# FA 20:3

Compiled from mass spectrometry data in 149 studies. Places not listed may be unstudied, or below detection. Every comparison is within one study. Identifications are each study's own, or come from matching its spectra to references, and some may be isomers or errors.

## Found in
- blood plasma (Homo sapiens)	28 studies
- blood serum (Homo sapiens)	14 studies
- blood serum (Mus musculus)	11 studies
- liver (Mus musculus)	10 studies
- feces (Homo sapiens)	7 studies
- blood plasma (Mus musculus)	7 studies
- blood plasma (Rattus norvegicus)	5 studies
- cecal contents (Mus musculus)	4 studies
- heart (Mus musculus)	3 studies
- feces (Mus musculus)	3 studies
- skeletal muscle (Mus musculus)	3 studies
- lung (Mus musculus)	3 studies
- cerebral cortex (Mus musculus)	3 studies
- skeletal muscle (Bos taurus)	2 studies
- liver (Homo sapiens)	2 studies
- urine (Homo sapiens)	2 studies
- blood (Homo sapiens)	2 studies
- brain (Mus musculus)	2 studies
- ear skin (Mus musculus)	2 studies
- kidney (Mus musculus)	2 studies
- basal ganglia (Mus musculus)	2 studies
- cerebellum (Mus musculus)	2 studies
- hippocampus (Mus musculus)	2 studies
- hypothalamus (Mus musculus)	2 studies
- medulla (Mus musculus)	2 studies
- midbrain (Mus musculus)	2 studies
- olfactory bulb (Mus musculus)	2 studies
- pons (Mus musculus)	2 studies
- thalamus (Mus musculus)	2 studies
- lung airways (Mus musculus)	2 studies
- colon contents (Mus musculus)	2 studies
- right ventricle (Rattus norvegicus)	2 studies
- liver (Rattus norvegicus)	2 studies
- blood serum (Bos taurus)	1 study
- MDCK cells (Canis lupus familiaris)	1 study
- larva (Danio rerio)	1 study
- whole body (Haemonchus contortus)	1 study
- scalp (Homo sapiens)	1 study
- K562 cells (Homo sapiens)	1 study
- iPSC-derived cardiomyocytes (Homo sapiens)	1 study
- blood serum (Homo sapiens with Plasmodium falciparum)	1 study
- fibroblasts (Homo sapiens)	1 study
- jejunum lumen (Homo sapiens)	1 study
- hepatocytes (Homo sapiens)	1 study
- saliva (Homo sapiens)	1 study
- intestinal lumen (Homo sapiens)	1 study
- stool (Homo sapiens)	1 study
- fallopian tube epithelial cells (Homo sapiens)	1 study
- ovarian cancer cells (Homo sapiens)	1 study
- left ventricle (Homo sapiens)	1 study
- A549 cells (Homo sapiens)	1 study
- A549 cells (Homo sapiens with Rickettsia parkeri)	1 study
- amniotic fluid (Homo sapiens)	1 study
- cerebrospinal fluid (Homo sapiens)	1 study
- umbilical cord blood plasma (Homo sapiens)	1 study
- HCT116 spheroids (Homo sapiens)	1 study
- HT-29 spheroids (Homo sapiens)	1 study
- red blood cells (Homo sapiens)	1 study
- mammary epithelial stem-like cells (Homo sapiens)	1 study
- HT-1080 cells (Homo sapiens)	1 study
- MDS-L cells (Homo sapiens)	1 study
- liver (Macaca fascicularis)	1 study
- blood serum (Macaca fascicularis)	1 study
- hepatic portal vein serum (Macaca fascicularis)	1 study
- brain (Mesocricetus auratus)	1 study
- juvenile whole animal (Metacarcinus magister)	1 study
- whole animal (Metacarcinus magister)	1 study
- blood plasma (Mirounga angustirostris)	1 study
- adrenal gland (Mus musculus)	1 study
- brown adipose tissue (Mus musculus)	1 study
- eye (Mus musculus)	1 study
- small intestine (Mus musculus)	1 study
- testis (Mus musculus)	1 study
- white adipose tissue (Mus musculus)	1 study
- hindbrain (Mus musculus)	1 study
- gastric corpus (Mus musculus)	1 study
- epididymal adipose tissue (Mus musculus)	1 study
- blood (Mus musculus)	1 study
- kidney cortex (Mus musculus)	1 study
- bone marrow-derived macrophages (Mus musculus)	1 study
- soft tissue sarcoma (Mus musculus)	1 study
- blood plasma (Mus musculus with Plasmodium chabaudi)	1 study
- cecum (Mus musculus with Escherichia coli)	1 study
- cecum (Mus musculus)	1 study
- blood serum (Mus musculus with Toxoplasma gondii)	1 study
- cultured kidney cells (Mus musculus)	1 study
- lung (Mus musculus with Mycobacterium tuberculosis)	1 study
- colon mucosa (Mus musculus)	1 study
- inguinal adipose tissue (Mus musculus)	1 study
- perigonadal adipose tissue (Mus musculus)	1 study
- proximal small intestine contents (Mus musculus)	1 study
- mid small intestine contents (Mus musculus)	1 study
- distal small intestine contents (Mus musculus)	1 study
- heart ventricle (Mus musculus)	1 study
- liver tumor (Mus musculus)	1 study
- extensor digitorum longus muscle (Mus musculus)	1 study
- soleus muscle (Mus musculus)	1 study
- gastrocnemius muscle (Mus musculus)	1 study
- red blood cells (Mus musculus)	1 study
- CD8+ T cells (Mus musculus)	1 study
- spleen (Myotis lucifugus)	1 study
- spleen (Myotis lucifugus with Pseudogymnoascus destructans)	1 study
- white adipose tissue (Myotis lucifugus)	1 study
- fruit (Phoenix dactylifera)	1 study
- hippocampus (Rattus norvegicus)	1 study
- lung (Rattus norvegicus)	1 study
- brown adipose tissue (Rattus norvegicus)	1 study
- white adipose tissue (Rattus norvegicus)	1 study
- kidney (Rattus norvegicus)	1 study
- heart (Rattus norvegicus)	1 study
- cultured cells (Trypanosoma brucei brucei)	1 study
- optic chiasm (Xenopus laevis)	1 study
- optic tectum (Xenopus laevis)	1 study
- feces (microbial community with Homo sapiens)	1 study

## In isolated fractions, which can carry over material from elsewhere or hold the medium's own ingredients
- gastric corpus, isolated glands (Mus musculus)	1 study
- heart, mitochondria (Mus musculus)	1 study
- kidney cortex, mitochondria (Rattus norvegicus)	1 study

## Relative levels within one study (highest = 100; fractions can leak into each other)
- Mus musculus: hypothalamus 100, midbrain 89, olfactory bulb 81, pons 74, down to cerebellum 27

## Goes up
- streptozotocin-induced diabetes (16 weeks) vs non-diabetic vehicle — blood plasma of adult male FVB/NJ mice — 1.6x (n=6)
- immediately after race walking vs before exercise — serum of male student race walkers — 1.8x (n=19)
- immediately after race walk vs before race walk — serum of male student race-walking athletes — 2x (n=19)
- STZ plus high-fat diet (STAM) vs control at 7 weeks of age — serum of male C57BL/6 STAM-model mice at 7 weeks of age — 2x (n=5)
- high-fat diet vs normal diet — serum of 6-week-old female CB-17 SCID mice — 3.2x (n=5)
- TLR4 ligand vs untreated — bone marrow-derived macrophages from C57BL/6J mice, wild-type — 1.8x (n=4)
- G6pd knockout vs G6pd control — activated splenic naive CD8+ T cells from male C57BL/6J mice, cultured with anti-CD3, anti-CD28 and IL-2 for 24 h — 20x (n=3)
- Pgd knockout vs Pgd flox/flox control — activated splenic CD8+ T cells from mice, cultured 24 h with anti-CD3, anti-CD28 and IL-2 — 2.2x (n=3)
- humanization with healthy human stool vs germ-free — cecal contents of germ-free mice — 6.6x (n=4)
- 30 h after C. difficile challenge vs before challenge — cecal content of cefoperazone-treated adult C57BL/6 mice — 7x (n=7)
- restraint stress (collected 45 min later) vs naive — caecal contents of adult male conventional C57BL/6J mice — 2.1x (n=7)
- MMV688776 (0.5 µM, 5 h) vs DMSO — cultured bloodstream-form Trypanosoma brucei brucei strain 427 cells — 4.1x (n=3)
- MMV688796 (0.5 µM, 5 h) vs DMSO — cultured bloodstream-form Trypanosoma brucei brucei strain 427 cells — 5.6x (n=3)
- MMV688797 (0.5 µM, 5 h) vs DMSO — cultured bloodstream-form Trypanosoma brucei brucei strain 427 cells — 2.7x (n=4)
- MMV688958 (0.5 µM, 5 h) vs DMSO — cultured bloodstream-form Trypanosoma brucei brucei strain 427 cells — 3.7x (n=4)
- Spade vs wild type at 10 weeks — ear skin of mice at 10 weeks of age — 5.6x (n=3)
- colorectal adenoma vs healthy controls — human feces — 6.7x (n=30)
- Crohn disease vs healthy controls — feces of adult humans — 4.1x (n=16)
- cardiomyocyte-specific Pla2g6 knockout vs wild type, both after transverse aortic constriction — hearts of adult male C57BL/6J mice — 2x (n=5)
- fatty acid-enriched medium vs untreated — cultured primary human hepatocytes — 2.7x (n=4)
- 1000 nM methotrexate (24 h) vs vehicle — human K562 cells — 4.1x (n=10)
- TCDF vs control in wild-type mice — liver of adult male C57BL/6J wild-type mice — 2.3x (n=4)
- acute 5% CCl4 vs olive oil control — liver of adult male mice — 5x (n=6)
- Ldlr knockout vs wild type, both on normal diet — thioglycollate-elicited peritoneal macrophages of male mice — 1.8x (n=9)
- Fads2 knockout vs wild type — testis of 8-10 week old male C57BL/6J mice — 3.1x (n=3)
- linoleic acid vs untreated, FADS2 knockout cells — mitochondria isolated from human U2OS cells — 2x (n=4)
- Alport syndrome vs healthy control — urine of adult human donors — 1.7x (n=20)
- diabetic kidney disease vs healthy control — urine of adult human donors — 2x (n=15)

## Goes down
- 8% hypoxia for 2 days vs normoxia — serum of mice — 2.1x (n=8)
- TLR2 ligand (48 h) vs untreated, TRIF knockout — bone marrow-derived macrophages from C57BL/6J mice — 1.6x (n=4)
- Fads2 knockout vs wild type — brown adipose tissue of 8-10 week old male C57BL/6J mice — 5.5x (n=3)
- amoxicillin vs vehicle — luminal contents of the cecum of C57BL/6 mice — 3.4x (n=6)
- amoxicillin vs vehicle — luminal contents of the distal small intestine of C57BL/6 mice — 1.9x (n=6)
- Fads2 knockout vs wild type — ear skin of 8-10 week old male C57BL/6J mice — 1.6x (n=3)
- high-cellulose purified diet with 1.9% inulin vs low-fiber purified diet, both with anti-PD-1 — feces of female C57BL/6J mice bearing subcutaneous tumors — 1.6x (n=6)
- high-cellulose purified diet with 8% inulin vs low-fiber purified diet, both with anti-PD-1 — feces of female C57BL/6J mice bearing subcutaneous tumors — 2.9x (n=6)
- transverse aortic constriction vs sham, in Pla2g6 wild-type mice — hearts of adult male C57BL/6J mice — 2.7x (n=4)
- Fads2 knockout vs wild type — kidney of 8-10 week old male C57BL/6J mice — 4.5x (n=3)
- Fads2 knockout vs wild type — liver of 8-10 week old male C57BL/6J mice — 2.3x (n=3)
- LPS (24 h) vs vehicle — liver of pregnant mice at gestational day 17 — 1.8x (n=6)
- house dust mite sensitization vs saline, filtered air — microdissected lung airways of adult male BALB/c mice — 1.7x (n=8)
- Fads2 knockout vs wild type — skeletal muscle of 8-10 week old male C57BL/6J mice — 2.7x (n=3)
- FADS2 knockout vs wild type, both untreated — mitochondria isolated from human U2OS cells — 4.3x (n=4)
- Fads2 knockout vs wild type — white adipose tissue of 8-10 week old male C57BL/6J mice — 2.4x (n=3)

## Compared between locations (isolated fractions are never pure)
- cerebellum vs cerebral cortex, both 16 weeks old — Mus musculus — 2.9x lower (n=16)
- cerebellum vs cerebral cortex — brain regions of 92-week-old wild-type C57BL/6N mice — 2.3x lower (n=16)